## LPC 15:0

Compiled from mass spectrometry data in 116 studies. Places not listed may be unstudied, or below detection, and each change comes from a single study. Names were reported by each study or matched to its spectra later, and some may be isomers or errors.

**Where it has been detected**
• blood plasma (Homo sapiens): 22 studies
• blood serum (Homo sapiens): 11 studies
• blood plasma (Mus musculus): 8 studies
• liver (Mus musculus): 6 studies
• blood plasma (Rattus norvegicus): 4 studies
• sciatic nerve (Mus musculus): 3 studies
• blood serum (Mus musculus): 3 studies
• cerebral cortex (Mus musculus): 3 studies
• umbilical cord blood plasma (Homo sapiens): 2 studies
• left ventricle (Homo sapiens): 2 studies
• ear skin (Mus musculus): 2 studies
• skeletal muscle (Mus musculus): 2 studies
• kidney (Mus musculus): 2 studies
• retina (Mus musculus): 2 studies
• bone marrow-derived macrophages (Mus musculus): 2 studies
• basal ganglia (Mus musculus): 2 studies
• cerebellum (Mus musculus): 2 studies
• hippocampus (Mus musculus): 2 studies
• hypothalamus (Mus musculus): 2 studies
• medulla (Mus musculus): 2 studies
• midbrain (Mus musculus): 2 studies
• olfactory bulb (Mus musculus): 2 studies
• pons (Mus musculus): 2 studies
• thalamus (Mus musculus): 2 studies
• lung airways (Mus musculus): 2 studies
• bulb (Allium sativum): 1 study
• blood plasma (Bos taurus): 1 study
• follicular fluid (Bos taurus): 1 study
• duodenum (Canis lupus familiaris): 1 study
• ileum (Canis lupus familiaris): 1 study
• blood plasma (Canis lupus familiaris): 1 study
• mother bulb (Corydalis yanhusuo): 1 study
• son bulb (Corydalis yanhusuo): 1 study
• skeletal muscle (Danio rerio): 1 study
• head (Drosophila melanogaster): 1 study
• whole body (Haemonchus contortus): 1 study
• HEK293 cells (Homo sapiens): 1 study
• dried blood spots (Homo sapiens): 1 study
• Huh-7 Lok cells (Homo sapiens): 1 study
• GSC 8-11 cells (Homo sapiens): 1 study
• pancreatic cyst fluid (Homo sapiens): 1 study
• skeletal muscle (Homo sapiens): 1 study
• muscle (Homo sapiens): 1 study
• K562 cells (Homo sapiens): 1 study
• iPSC-derived cardiomyocytes (Homo sapiens): 1 study
• subcutaneous adipose tissue (Homo sapiens): 1 study
• visceral adipose tissue (Homo sapiens): 1 study
• jejunum lumen (Homo sapiens): 1 study
• cord blood plasma (Homo sapiens): 1 study
• bone (Homo sapiens): 1 study
• saliva (Homo sapiens): 1 study
• superior frontal grey matter (Homo sapiens): 1 study
• superior frontal white matter (Homo sapiens): 1 study
• superior parietal grey matter (Homo sapiens): 1 study
• superior parietal white matter (Homo sapiens): 1 study
• MCF-7 cells (Homo sapiens): 1 study
• A549 cells (Homo sapiens): 1 study
• frontal cortex (Homo sapiens): 1 study
• blood (Homo sapiens): 1 study
• RCC4 cells (Homo sapiens): 1 study
• dorsolateral prefrontal cortex (Homo sapiens): 1 study
• HT-1080 cells (Homo sapiens): 1 study
• liver (Macaca fascicularis): 1 study
• hepatic portal vein serum (Macaca fascicularis): 1 study
• whole animal (Metacarcinus magister): 1 study
• adrenal gland (Mus musculus): 1 study
• small intestine (Mus musculus): 1 study
• gastric antrum (Mus musculus): 1 study
• gastric corpus (Mus musculus): 1 study
• dorsal root ganglion (Mus musculus): 1 study
• macrophages (Mus musculus): 1 study
• heart (Mus musculus): 1 study
• cecum (Mus musculus): 1 study
• cecum (Mus musculus with Bacteroides thetaiotaomicron): 1 study
• intestinal organoids (Mus musculus): 1 study
• large intestine contents (Mus musculus): 1 study
• small intestine contents (Mus musculus): 1 study
• small intestine contents (Mus musculus with Eggerthella lenta): 1 study
• blood serum (Mus musculus with Toxoplasma gondii): 1 study
• adipose tissue (Mus musculus): 1 study
• inguinal adipose tissue (Mus musculus): 1 study
• perigonadal adipose tissue (Mus musculus): 1 study
• lung (Mus musculus): 1 study
• bone marrow myeloid cells (Mus musculus): 1 study
• heart ventricle (Mus musculus): 1 study
• feces (Mus musculus): 1 study
• CD4+ T cells (Mus musculus): 1 study
• white adipose tissue (Myotis lucifugus): 1 study
• leaf (Ocimum basilicum): 1 study
• supraspinatus muscle (Rattus norvegicus): 1 study
• distal colon (Rattus norvegicus): 1 study
• colon (Rattus norvegicus): 1 study
• intestinal neoplasm (Rattus norvegicus): 1 study
• blood serum (Rattus norvegicus): 1 study
• hippocampus (Rattus norvegicus): 1 study
• gastrocnemius muscle (Rattus norvegicus): 1 study
• heart (Rattus norvegicus): 1 study
• kidney (Rattus norvegicus): 1 study
• lung (Rattus norvegicus): 1 study
• liver (Rattus norvegicus): 1 study
• brown adipose tissue (Rattus norvegicus): 1 study
• white adipose tissue (Rattus norvegicus): 1 study
• optic chiasm (Xenopus laevis): 1 study
• optic tectum (Xenopus laevis): 1 study
• feces (microbial community with Homo sapiens): 1 study

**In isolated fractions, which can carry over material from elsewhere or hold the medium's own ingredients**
• skeletal muscle, mitochondria (Homo sapiens): 1 study
• frontal cortex, extracellular vesicles (Homo sapiens): 1 study
• gastric corpus, isolated glands (Mus musculus): 1 study
• endothelial cells, extracellular vesicles (Mus musculus): 1 study
• kidney cortex, mitochondria (Rattus norvegicus): 1 study

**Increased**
• resistant starch diet vs control starch diet — blood plasma of rats — 1.6x (n=7)
• deoxycholic acid in drinking water vs plain water, both on chow diet — serum of adult male C57BL/6 mice — 2.8x (n=11)
• TLR2 ligand (48 h) vs untreated — bone marrow-derived macrophages from C57BL/6J mice — 1.9x (n=4)
• TLR4 ligand (48 h) vs untreated — bone marrow-derived macrophages from C57BL/6J mice — 1.9x (n=4)
• TLR4 ligand (48 h) vs untreated, in MyD88 knockout — bone marrow-derived macrophages from C57BL/6J mice — 2.5x (n=4)
• hippuric acid pre-treatment vs none, both stimulated with LPS plus IFNγ — bone marrow-derived macrophages from mice — 1.5x (n=4)
• Spade vs wild type at 10 weeks — ear skin of mice at 10 weeks of age — 2.1x (n=3)
• infarct region 3 h after ischemia/reperfusion vs sham control — left ventricle heart tissue of mice — 1.9x (n=6)
• infarct region 24 h after ischemia/reperfusion vs sham control — left ventricle heart tissue of mice — 1.9x (n=6)
• maternal Western-style diet vs maternal chow diet — liver of weanling male mice born to dams fed chow or Western-style diet — 3.1x (n=3)
• maturity period vs expansion period — mother bulbs of field-grown Corydalis yanhusuo — 3.6x (n=3)
• maturity period vs expansion period — son bulbs of field-grown Corydalis yanhusuo — 3.3x (n=3)

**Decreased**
• Wilson disease vs healthy — blood plasma from people — 2.2x (n=15)
• delivery vs first trimester — maternal blood plasma from pregnant women — 1.7x (n=56)
• delivery vs first trimester — plasma of pregnant women — 1.8x (n=44)
• SCD inhibitor CAY10566 vs vehicle, both on low oleic acid diet — blood plasma of B16F10 melanoma-bearing C57BL/6 mice — 1.8x (n=6)
• trifluoroacetate vs PBS vehicle — blood plasma of female LDLr-/- mice — 1.5x (n=10)
• diabetic kidney disease vs healthy control — blood plasma of adult human donors — 1.5x (n=15)
• high-fat diet vs chow diet, both with plain water — serum of adult male C57BL/6 mice — 1.8x (n=11)
• TLR9 ligand (48 h) vs untreated — bone marrow-derived macrophages differentiated in culture from C57BL/6J mice — quantified only in untreated 48 h (n=4)
• LPS plus IFNγ vs untreated — bone marrow-derived macrophages from mice — 4.6x (n=4)
• high-fat diet vs chow diet — liver of adult male C57BL/6 mice — 2.3x (n=4)
• obese vs lean, subcutaneous depot — subcutaneous white adipose tissue pools from humans — 3.1x (n=3)

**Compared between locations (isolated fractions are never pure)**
• gastric corpus vs gastric antrum — Mus musculus — 4x higher (n=6)
• son bulb vs mother bulb, expansion period — Corydalis yanhusuo — 1.8x higher (n=3)
• son bulb vs mother bulb, maturity period — Corydalis yanhusuo — 1.8x higher (n=3)